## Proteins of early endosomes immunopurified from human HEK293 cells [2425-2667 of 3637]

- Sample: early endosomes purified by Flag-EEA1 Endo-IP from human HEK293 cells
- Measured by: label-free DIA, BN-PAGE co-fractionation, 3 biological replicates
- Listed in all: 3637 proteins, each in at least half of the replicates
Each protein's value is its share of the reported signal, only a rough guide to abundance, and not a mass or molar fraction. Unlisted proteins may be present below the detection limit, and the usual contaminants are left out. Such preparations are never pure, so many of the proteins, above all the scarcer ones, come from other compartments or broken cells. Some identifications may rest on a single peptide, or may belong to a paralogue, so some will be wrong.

| rank | gene | amount (ppm) |
| --- | --- | --- |
| 2425 | PRSS12 | 11 |
| 2426 | FAM171A2 | 11 |
| 2427 | ADGRA3 | 11 |
| 2428 | PTPN11 | 11 |
| 2429 | DNAJA2 | 11 |
| 2430 | SAR1A | 11 |
| 2431 | EXTL2 | 11 |
| 2432 | TOMM22 | 11 |
| 2433 | KLHL20 | 11 |
| 2434 | SF3A1 | 11 |
| 2435 | FGD3 | 11 |
| 2436 | SLC9A8 | 11 |
| 2437 | TMEM50B | 11 |
| 2438 | SART3 | 11 |
| 2439 | BAG2 | 11 |
| 2440 | FTL | 10 |
| 2441 | KTN1 | 10 |
| 2442 | CSNK1A1 | 10 |
| 2443 | HTR1D | 10 |
| 2444 | C1orf115 | 10 |
| 2445 | RAD23B | 10 |
| 2446 | PGD | 10 |
| 2447 | LRPAP1 | 10 |
| 2448 | CPT2 | 10 |
| 2449 | EIF2B3 | 10 |
| 2450 | TARDBP | 10 |
| 2451 | GPD2 | 10 |
| 2452 | CCDC134 | 10 |
| 2453 | TMEM65 | 10 |
| 2454 | SURF4 | 10 |
| 2455 | RBM39 | 10 |
| 2456 | IGF2BP1 | 10 |
| 2457 | HPCAL1 | 10 |
| 2458 | ERMP1 | 10 |
| 2459 | NCLN | 10 |
| 2460 | PIN4 | 10 |
| 2461 | PPAT | 10 |
| 2462 | RNF150 | 10 |
| 2463 | TAX1BP1 | 10 |
| 2464 | STMN3 | 10 |
| 2465 | SPINDOC | 10 |
| 2466 | RPL6 | 10 |
| 2467 | POLDIP3 | 10 |
| 2468 | PTPRM | 10 |
| 2469 | DPM3 | 9.9 |
| 2470 | CHST14 | 9.9 |
| 2471 | SLC7A8 | 9.9 |
| 2472 | CAND1 | 9.9 |
| 2473 | CARS2 | 9.9 |
| 2474 | C2CD5 | 9.9 |
| 2475 | MMAB | 9.9 |
| 2476 | NDUFB7 | 9.8 |
| 2477 | LNPK | 9.8 |
| 2478 | ARPC3 | 9.8 |
| 2479 | CRYZL1 | 9.8 |
| 2480 | MPP2/PALS2 | 9.8 |
| 2481 | APRT | 9.7 |
| 2482 | ATP5MK | 9.7 |
| 2483 | CFL2 | 9.7 |
| 2484 | TMEM205 | 9.7 |
| 2485 | RYK | 9.7 |
| 2486 | ACP1 | 9.6 |
| 2487 | TSN | 9.6 |
| 2488 | OTUD4 | 9.6 |
| 2489 | LRIG3 | 9.6 |
| 2490 | HEPHL1 | 9.6 |
| 2491 | GNA15 | 9.6 |
| 2492 | ADCY7 | 9.6 |
| 2493 | SLCO3A1 | 9.5 |
| 2494 | HNRNPA3 | 9.5 |
| 2495 | PLCH1 | 9.5 |
| 2496 | DNAJC19 | 9.5 |
| 2497 | SLC41A3 | 9.5 |
| 2498 | AK3 | 9.5 |
| 2499 | MPC2 | 9.5 |
| 2500 | TMEM115 | 9.4 |
| 2501 | NDUFB4 | 9.4 |
| 2502 | GALNT7 | 9.4 |
| 2503 | FZD8 | 9.4 |
| 2504 | RGS19 | 9.4 |
| 2505 | TRABD2B | 9.3 |
| 2506 | MYCBP | 9.3 |
| 2507 | ITGB3 | 9.3 |
| 2508 | TMX2 | 9.3 |
| 2509 | TSPAN10 | 9.3 |
| 2510 | FBLL1 | 9.3 |
| 2511 | MCL1 | 9.3 |
| 2512 | FLCN | 9.3 |
| 2513 | STRAP | 9.3 |
| 2514 | PYCR2 | 9.3 |
| 2515 | SEC62 | 9.3 |
| 2516 | SRM | 9.3 |
| 2517 | SYPL2 | 9.3 |
| 2518 | PML | 9.3 |
| 2519 | RPS27L | 9.2 |
| 2520 | MACROD1 | 9.2 |
| 2521 | MTHFD1L | 9.2 |
| 2522 | SYNE1 | 9.2 |
| 2523 | WDR41 | 9.2 |
| 2524 | VPS35L | 9.2 |
| 2525 | PDE10A | 9.1 |
| 2526 | RPS28 | 9.1 |
| 2527 | CNTNAP2 | 9.1 |
| 2528 | RPL13 | 9.1 |
| 2529 | PIK3C2A | 9.1 |
| 2530 | ABHD10 | 9.1 |
| 2531 | GALK1 | 9.1 |
| 2532 | DPP4 | 9 |
| 2533 | COL5A1 | 9 |
| 2534 | EPB41 | 9 |
| 2535 | PUM3 | 9 |
| 2536 | ERCC2 | 9 |
| 2537 | BCKDHA | 8.9 |
| 2538 | MPDZ | 8.9 |
| 2539 | PTPRT | 8.9 |
| 2540 | TOR3A | 8.9 |
| 2541 | EPPK1/PLEC | 8.9 |
| 2542 | NIPA2 | 8.9 |
| 2543 | IMPDH1 | 8.9 |
| 2544 | TMEM64 | 8.8 |
| 2545 | RPS23 | 8.8 |
| 2546 | LYSMD4 | 8.8 |
| 2547 | ZNF682 | 8.8 |
| 2548 | EEF1B2 | 8.8 |
| 2549 | XPNPEP1 | 8.8 |
| 2550 | ACTN2 | 8.8 |
| 2551 | LYPLA2 | 8.8 |
| 2552 | RAB20 | 8.7 |
| 2553 | AP3S1 | 8.7 |
| 2554 | BMP2K | 8.7 |
| 2555 | WWOX | 8.6 |
| 2556 | GLO1 | 8.6 |
| 2557 | PRKAG1 | 8.6 |
| 2558 | ORAI1 | 8.6 |
| 2559 | SAMM50 | 8.6 |
| 2560 | LGALSL | 8.6 |
| 2561 | MAP2 | 8.5 |
| 2562 | PKP4 | 8.5 |
| 2563 | FAM114A2 | 8.5 |
| 2564 | GALNT10 | 8.5 |
| 2565 | LUM | 8.5 |
| 2566 | NUDC | 8.5 |
| 2567 | SYNJ2BP | 8.4 |
| 2568 | SSR4 | 8.4 |
| 2569 | ERLIN2 | 8.4 |
| 2570 | KALRN | 8.4 |
| 2571 | SART1 | 8.4 |
| 2572 | KCNK5 | 8.4 |
| 2573 | THOP1 | 8.4 |
| 2574 | ARHGAP1 | 8.4 |
| 2575 | SUCLA2 | 8.4 |
| 2576 | RUSC1 | 8.4 |
| 2577 | PTPN1 | 8.4 |
| 2578 | MPZL2 | 8.3 |
| 2579 | COQ8A | 8.3 |
| 2580 | PALS1 | 8.3 |
| 2581 | LDB3 | 8.3 |
| 2582 | GCN1 | 8.3 |
| 2583 | RANBP1 | 8.2 |
| 2584 | CIBAR1 | 8.2 |
| 2585 | CSNK2B | 8.2 |
| 2586 | ACAA1 | 8.2 |
| 2587 | DBN1 | 8.2 |
| 2588 | SRSF1 | 8.2 |
| 2589 | ACVRL1 | 8.2 |
| 2590 | RUNDC3B | 8.2 |
| 2591 | CDK5RAP2 | 8.2 |
| 2592 | SNAP25 | 8.2 |
| 2593 | SPCS2 | 8.1 |
| 2594 | A2ML1 | 8.1 |
| 2595 | LARP1 | 8.1 |
| 2596 | ERI1 | 8.1 |
| 2597 | SCRIB | 8.1 |
| 2598 | MRPL46 | 8 |
| 2599 | MTCL1 | 8 |
| 2600 | COX5A | 8 |
| 2601 | FAU | 8 |
| 2602 | SHISAL2B | 8 |
| 2603 | DHRS4 | 8 |
| 2604 | SMIM29 | 8 |
| 2605 | GNA12 | 7.9 |
| 2606 | MPHOSPH9 | 7.9 |
| 2607 | CKM | 7.9 |
| 2608 | ASPH | 7.9 |
| 2609 | P4HA1 | 7.9 |
| 2610 | COX6B1 | 7.9 |
| 2611 | CLPB | 7.9 |
| 2612 | PALD1 | 7.9 |
| 2613 | BRD9 | 7.9 |
| 2614 | SH3GLB2/SH3GLB1 | 7.9 |
| 2615 | CLMP | 7.8 |
| 2616 | ITGA7 | 7.8 |
| 2617 | LRFN3 | 7.8 |
| 2618 | C1QL1 | 7.8 |
| 2619 | CTH | 7.8 |
| 2620 | RCN2 | 7.8 |
| 2621 | ELMO2 | 7.8 |
| 2622 | MTCL3 | 7.7 |
| 2623 | IQGAP1 | 7.7 |
| 2624 | GSS | 7.6 |
| 2625 | LPCAT3 | 7.6 |
| 2626 | WASF2 | 7.6 |
| 2627 | TPT1 | 7.6 |
| 2628 | LPCAT2 | 7.6 |
| 2629 | ZFYVE26 | 7.6 |
| 2630 | TPP2 | 7.6 |
| 2631 | KHDRBS1 | 7.6 |
| 2632 | PCSK7 | 7.6 |
| 2633 | PDCD10 | 7.6 |
| 2634 | PRKCB | 7.5 |
| 2635 | THAP4 | 7.5 |
| 2636 | PCBP2 | 7.5 |
| 2637 | PPP1CB | 7.5 |
| 2638 | GUCD1 | 7.5 |
| 2639 | EIF1AY/EIF1AX | 7.5 |
| 2640 | TRIM28 | 7.5 |
| 2641 | ROCK1 | 7.5 |
| 2642 | CLPX | 7.5 |
| 2643 | RAD23A/RAD23B | 7.5 |
| 2644 | DCXR | 7.5 |
| 2645 | NDE1 | 7.5 |
| 2646 | RBMX | 7.5 |
| 2647 | PTBP1 | 7.4 |
| 2648 | PLEKHM1 | 7.4 |
| 2649 | ENPP5 | 7.4 |
| 2650 | ELMOD1 | 7.4 |
| 2651 | MRPL9 | 7.4 |
| 2652 | ALDH5A1 | 7.4 |
| 2653 | UBE2G1 | 7.4 |
| 2654 | BTN3A1/BTN3A2 | 7.4 |
| 2655 | JAG2 | 7.4 |
| 2656 | SLC47A2/SLC47A1 | 7.4 |
| 2657 | TGFBR2 | 7.4 |
| 2658 | MRPL15 | 7.4 |
| 2659 | C1QL4 | 7.4 |
| 2660 | PTDSS2 | 7.4 |
| 2661 | PHACTR2 | 7.4 |
| 2662 | EDNRA | 7.4 |
| 2663 | ARPC5 | 7.3 |
| 2664 | FKBP8 | 7.3 |
| 2665 | MYG1 | 7.3 |
| 2666 | PITPNB | 7.3 |
| 2667 | FRS2 | 7.3 |